Mus musculus Stoml2 Stomatin-like protein 2, mitochondrial (entries 1 to 227 of 454)

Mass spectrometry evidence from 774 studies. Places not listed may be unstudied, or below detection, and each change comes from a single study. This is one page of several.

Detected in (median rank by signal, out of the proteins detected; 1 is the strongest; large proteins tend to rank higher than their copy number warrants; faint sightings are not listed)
cancer-associated fibroblasts: rank 270 of 5500 (1 study)
hepatoma cells: rank 490 of 8600 (1 study)
late 2-cell embryo: rank 500 of 5200 (2 studies, 440 to 560)
oocytes and preimplantation embryos: rank 370 of 2600 (1 study)
MII oocytes: rank 520 of 5200 (3 studies, 380 to 710)
liver-recruited macrophages: rank 500 of 4600 (1 study)
late 1-cell embryo: rank 540 of 5200 (2 studies, 460 to 630)
blastocyst: rank 500 of 4200 (5 studies, 460 to 740)
blood progenitor cells: rank 700 of 8300 (1 study)
Neuro-2a cells: rank 560 of 5200 (4 studies, 480 to 800)
mIMCD-3 cells: rank 560 of 5100 (2 studies, 460 to 660)
mini-oocytes: rank 630 of 6000 (1 study)
astrocytes: rank 710 of 6800 (2 studies, 700 to 710)
2-cell embryo: rank 370 of 1800 (2 studies, 330 to 410)
1-cell embryo: rank 390 of 2000 (2 studies, 350 to 440)
cortical neurons (Mus musculus with West Nile virus): rank 620 of 4800 (1 study)
gastruloids: rank 630 of 5000 (1 study)
morula: rank 450 of 2400 (4 studies, 360 to 470)
LM3 cells: rank 700 of 5800 (1 study)
pancreatic cancer organoids: rank 660 of 5100 (1 study)
colon epithelium (Mus musculus with Citrobacter rodentium): rank 740 of 6300 (1 study)
KP-1 cells: rank 570 of 3600 (1 study)
primary myoblasts: rank 670 of 5000 (2 studies, 570 to 770)
mixed forebrain culture: rank 560 of 3300 (1 study)
germinal vesicle oocytes: rank 610 of 3800 (2 studies, 560 to 660)
hematopoietic progenitor cells: rank 800 of 6600 (1 study)
IMG microglial cells: rank 880 of 7700 (2 studies, 800 to 970)
MEF cells: rank 720 of 5100 (1 study)
8-cell embryo: rank 440 of 1900 (4 studies, 380 to 520)
bEnd.3 cells: rank 760 of 5300 (2 studies, 600 to 910)
retinal progenitor cells: rank 720 of 4700 (1 study)
cortical cultures: rank 550 of 2700 (2 studies, 420 to 670)
primary neurons: rank 1000 of 9200 (1 study)
4-cell embryo: rank 440 of 1700 (4 studies, 300 to 530)
cortical cultures (Mus musculus with Human alphaherpesvirus 1): rank 700 of 4100 (1 study)
full-grown oocytes: rank 620 of 3200 (2 studies, 460 to 780)
macrophages: rank 820 of 5500 (2 studies, 750 to 900)
skeletal muscle fibers: rank 480 of 1800 (1 study)
KPK cells: rank 680 of 3700 (1 study)
MutuDC cells: rank 910 of 6400 (1 study)
activated B cells: rank 1000 of 7800 (2 studies, 950 to 1100)
NSC-34 cells: rank 900 of 6300 (1 study)
Purkinje cells: rank 590 of 2600 (1 study)
fetal liver HSPCs: rank 700 of 3800 (1 study)
embryonic cerebral cortex: rank 910 of 6200 (2 studies, 600 to 1200)
intestinal organoids: rank 800 of 4600 (3 studies, 620 to 1200)
RAW264.7 cells (Mus musculus with Streptococcus suis): rank 630 of 2800 (1 study)
embryonic stem cells: rank 840 of 4900 (26 studies, middle half 660 to 1000)
dentate gyrus: rank 850 of 4700 (1 study)
fibroblasts: rank 990 of 6400 (2 studies, 770 to 1200)
metaphase II oocytes: rank 500 of 1600 (1 study)
oocytes: rank 660 of 2800 (6 studies, 290 to 960)
activated T cells: rank 620 of 2300 (1 study)
cortical neurons: rank 940 of 5200 (8 studies, middle half 680 to 1300)
embryo: rank 960 of 5400 (2 studies, 860 to 1100)
RAW264.7 cells: rank 910 of 4900 (5 studies, 490 to 1300)
kidney medullary cells: rank 860 of 4200 (1 study)
Y1 cells: rank 780 of 3400 (1 study)
neural stem cells: rank 800 of 3600 (4 studies, 200 to 1400)
primary hepatocytes: rank 940 of 4900 (2 studies, 890 to 990)
posterior presomitic mesoderm: rank 1200 of 7400 (1 study)
BV-2 cells: rank 1000 of 6000 (5 studies, 540 to 1900)
cardiac endothelial cells: rank 620 of 2100 (1 study)
anterior presomitic mesoderm: rank 1200 of 7500 (1 study)
CD8+ T cells: rank 1100 of 6500 (15 studies, middle half 980 to 1200)
iKras PDAC cells: rank 970 of 5100 (1 study)
activated splenocytes: rank 970 of 5000 (1 study)
cytotoxic T cells: rank 1100 of 6600 (5 studies, 1000 to 1200)
Hoxb8-derived macrophages: rank 980 of 5100 (2 studies, 800 to 1200)
somites: rank 1200 of 7500 (1 study)
Hepa 1-6 cells: rank 1100 of 6100 (2 studies, 930 to 1200)
leukemia stem cells: rank 1100 of 6100 (2 studies)
osteoclasts: rank 820 of 3400 (1 study)
CGR8 cells: rank 1100 of 6000 (1 study)
brown adipose tissue: rank 880 of 3800 (12 studies, middle half 720 to 1100)
C2C12 cells: rank 1100 of 6100 (2 studies, 940 to 1300)
BMA3.1A7 cells: rank 1100 of 5500 (1 study)
J774A.1 cells: rank 1100 of 5900 (1 study)
Hoxb8-FL cells: rank 740 of 2600 (1 study)
E0771 cells: rank 1100 of 6000 (1 study)
brain endothelial cells: rank 950 of 4300 (5 studies, 580 to 990)
pluripotent stem cells: rank 1200 of 7000 (1 study)
colon epithelial cells: rank 1000 of 4700 (5 studies, 880 to 1600)
diaphragm: rank 1200 of 6100 (1 study)
Ba/F3 cells: rank 1000 of 4900 (3 studies, 580 to 2100)
cardiac outflow tract: rank 1200 of 6200 (1 study)
kidney tubules: rank 1200 of 6100 (2 studies, 1100 to 1300)
peritoneal mast cells: rank 1000 of 4700 (1 study)
head: rank 1200 of 5800 (1 study)
pulmonary artery smooth muscle cells: rank 720 of 2200 (1 study)
olfactory bulb: rank 920 of 3600 (3 studies, 590 to 1700)
granulosa cells: rank 870 of 3200 (1 study)
dorsal root ganglion: rank 1400 of 7900 (3 studies, 930 to 1400)
preCFU-E bone marrow progenitors: rank 1000 of 4400 (1 study)
soleus muscle: rank 1100 of 4800 (5 studies, 890 to 1600)
lung fibroblasts: rank 1300 of 7100 (1 study)
bone marrow-derived dendritic cells (Mus musculus with Murine coronavirus): rank 800 of 2600 (1 study)
induced regulatory T cells: rank 980 of 3800 (1 study)
Hoxb8-derived neutrophils: rank 1000 of 3900 (1 study)
neural retina: rank 1300 of 6200 (2 studies, 1000 to 1500)
sperm: rank 1000 of 4200 (3 studies, 990 to 1400)
Th2 cells: rank 1400 of 7200 (2 studies, 880 to 1900)
peritoneal exudate cells: rank 1100 of 4700 (1 study)
frontal cortex: rank 1200 of 5400 (2 studies, 550 to 1900)
Hoxb8 progenitor cells: rank 1100 of 4800 (1 study)
γδT17 cells: rank 1300 of 6100 (1 study)
peritoneal macrophages: rank 1400 of 6800 (1 study)
CT26 cells: rank 770 of 2100 (1 study)
pancreas: rank 1400 of 7000 (3 studies)
distal colon: rank 1300 of 6000 (1 study)
calvarial osteoblasts: rank 1200 of 4800 (1 study)
CD4+ T cells: rank 1400 of 6600 (8 studies, middle half 1200 to 1800)
natural killer cells: rank 1200 of 4600 (2 studies, 750 to 1600)
Th17 cells: rank 1200 of 4600 (2 studies, 620 to 1700)
lacrimal gland: rank 660 of 1500 (1 study)
Renca cells: rank 530 of 920 (1 study)
CLU177 cells: rank 1100 of 4100 (1 study)
neuroblastoma tumor: rank 1600 of 8200 (2 studies, 920 to 2300)
liver: rank 1200 of 4800 (88 studies, middle half 1000 to 1600)
bone marrow-derived dendritic cells: rank 950 of 2900 (2 studies, 750 to 1100)
intestinal epithelial cells: rank 1500 of 7300 (1 study)
ileum: rank 1100 of 3600 (2 studies, 720 to 1400)
glomerulus: rank 1300 of 5100 (4 studies, 820 to 1900)
embryonic fibroblasts: rank 1200 of 4800 (26 studies, middle half 1100 to 1500)
thymus: rank 1600 of 7800 (3 studies, 1500 to 2100)
hippocampal neurons: rank 1500 of 7300 (2 studies, 710 to 2400)
proximal colon: rank 1400 of 5900 (1 study)
spermatocytes: rank 1500 of 7000 (1 study)
ventral tegmental area: rank 1000 of 3200 (1 study)
spermatogonia: rank 1400 of 5900 (2 studies, 1200 to 1700)
MH22a cells: rank 1500 of 6300 (1 study)
circle of Willis: rank 1200 of 4000 (1 study)
gonadal white adipocytes: rank 1600 of 7600 (1 study)
immortalized macrophages: rank 1100 of 3400 (2 studies, 1000 to 1200)
activated CD4+ T cells: rank 1300 of 4600 (2 studies, 1200 to 1400)
quadriceps muscle: rank 1100 of 3600 (2 studies, 1000 to 1300)
GT1-7 cells: rank 1200 of 3700 (1 study)
EpH4 cells: rank 810 of 1800 (1 study)
embryo head: rank 1600 of 7400 (1 study)
kidney cortex: rank 780 of 1700 (1 study)
cultured microglia: rank 1600 of 7000 (1 study)
pancreatic islets: rank 1500 of 5900 (5 studies, 710 to 1700)
gastric epithelial cells: rank 1300 of 4400 (1 study)
N9 microglia: rank 1500 of 6300 (1 study)
visceral adipose tissue: rank 1500 of 6300 (2 studies, 1200 to 1900)
LLC cells: rank 1400 of 5500 (1 study)
bone marrow-derived macrophages: rank 1300 of 4300 (12 studies, middle half 1000 to 1900)
preMegE bone marrow progenitors: rank 1300 of 4200 (1 study)
spleen: rank 1600 of 6300 (12 studies, middle half 1300 to 1700)
marginal zone B cells: rank 1400 of 4900 (1 study)
splenic marginal zone B cells: rank 1400 of 4900 (1 study)
splenic red pulp macrophages: rank 1600 of 6400 (1 study)
triceps brachii muscle: rank 890 of 2000 (1 study)
ovary: rank 1600 of 6900 (2 studies, 1500 to 1800)
reticulocytes: rank 890 of 2000 (1 study)
spleen B cells: rank 1500 of 5900 (2 studies, 1400 to 1600)
pancreatic cancer cells: rank 1700 of 7100 (1 study)
pancreatic beta cells: rank 1100 of 2700 (2 studies, 240 to 1900)
striatum: rank 1500 of 5700 (7 studies, 480 to 2700)
gonadal adipose tissue: rank 1600 of 6400 (1 study)
large intestine: rank 1700 of 7300 (1 study)
small intestine: rank 1600 of 6000 (2 studies, 1100 to 2100)
small intestine epithelium: rank 1300 of 4200 (2 studies, 1300 to 1400)
hematopoietic stem cells: rank 1500 of 5100 (2 studies, 400 to 2500)
retina: rank 1100 of 3000 (16 studies, middle half 960 to 1500)
pre-B cells: rank 1100 of 3000 (2 studies, 1000 to 1200)
MIN6 cells: rank 1600 of 5600 (2 studies, 1100 to 2000)
suprachiasmatic nucleus: rank 810 of 1500 (1 study)
bone marrow: rank 1700 of 6200 (3 studies, 1100 to 2100)
B16-F10 cells: rank 1800 of 7400 (1 study)
tenocytes: rank 1700 of 6200 (1 study)
bone marrow monocytes: rank 1400 of 4100 (1 study)
jejunum: rank 1600 of 5400 (3 studies, 1000 to 1900)
muscle: rank 1300 of 3500 (2 studies, 1100 to 1400)
pericytes: rank 1500 of 5000 (1 study)
spinal cord macrophages: rank 2000 of 8400 (1 study)
ML-1 cells: rank 1800 of 7000 (1 study)
spinal cord: rank 1600 of 5300 (2 studies, 1300 to 1800)
back skin: rank 1300 of 3600 (1 study)
right ventricle: rank 1500 of 4900 (3 studies, 1000 to 2000)
C2C12 myotubes: rank 1300 of 3700 (4 studies, 1000 to 1500)
mesangial cells: rank 1300 of 3500 (1 study)
subcutaneous adipose tissue: rank 1700 of 6200 (2 studies, 1500 to 2000)
epididymal white adipose tissue: rank 1600 of 5500 (4 studies, 1100 to 2300)
adipose tissue: rank 1800 of 6500 (1 study)
lung: rank 1700 of 5700 (19 studies, middle half 1300 to 2300)
right atrium: rank 1600 of 5500 (1 study)
Pfa1 cells: rank 1400 of 4100 (1 study)
thalamus: rank 2100 of 8800 (1 study)
cardiomyocytes: rank 1400 of 3900 (2 studies, 990 to 1800)
neocortex: rank 1600 of 5100 (1 study)
kidney: rank 1600 of 5100 (25 studies, middle half 1300 to 1800)
Pfa1 embryonic fibroblasts: rank 990 of 1900 (1 study)
heart: rank 1400 of 3800 (30 studies, middle half 1300 to 1600)
lymph node fibroblastic reticular cells: rank 1200 of 2800 (1 study)
paw skin: rank 1900 of 6900 (2 studies, 1700 to 2100)
T cells: rank 1800 of 6100 (3 studies, 1100 to 2100)
naive CD8+ T cells: rank 1600 of 4700 (2 studies, 1500 to 1600)
cortical astrocytes: rank 1900 of 6500 (1 study)
colon: rank 1500 of 4400 (8 studies, middle half 1300 to 1800)
lymph node T cells: rank 2000 of 7000 (1 study)
gastrocnemius muscle: rank 1500 of 4100 (3 studies, 1400 to 1600)
colon crypt stem cells: rank 940 of 1600 (1 study)
microglia: rank 1800 of 6000 (9 studies, middle half 1500 to 2000)
LSK hematopoietic stem and progenitor cells: rank 930 of 1500 (1 study)
AML cells: rank 1800 of 5600 (1 study)
cochlea: rank 860 of 1300 (1 study)
cortical projection neurons: rank 910 of 1400 (1 study)
cecum: rank 1600 of 4200 (1 study)
NCU10K cells: rank 1400 of 3600 (1 study)
colon absorptive progenitor cells: rank 980 of 1600 (1 study)
immortalized bone marrow-derived macrophages: rank 1600 of 4400 (5 studies, 900 to 3500)
TtT/GF cells: rank 1100 of 2000 (1 study)
NIH-3T3 cells: rank 1700 of 4900 (7 studies, 1400 to 2400)
cerebellum: rank 1800 of 5500 (9 studies, middle half 1600 to 2000)
mast cells: rank 2000 of 6600 (1 study)
stomach: rank 2100 of 7700 (3 studies, 1600 to 2200)
heart left ventricle: rank 1600 of 4200 (5 studies, 650 to 1800)
heart infarct border zone: rank 1300 of 2900 (1 study)
sciatic nerve: rank 2000 of 6400 (5 studies, 1100 to 2500)
MPC3 cells: rank 1200 of 2500 (1 study)
3T3-L1 adipocytes: rank 1300 of 3000 (1 study)
hepatocytes: rank 1500 of 3900 (5 studies, 460 to 1900)
cultured hippocampal neurons: rank 1600 of 4400 (1 study)
brain: rank 1700 of 4700 (42 studies, middle half 1400 to 2000)
hippocampus: rank 1700 of 4500 (36 studies, middle half 1400 to 2000)
preosteoclasts: rank 1900 of 5600 (1 study)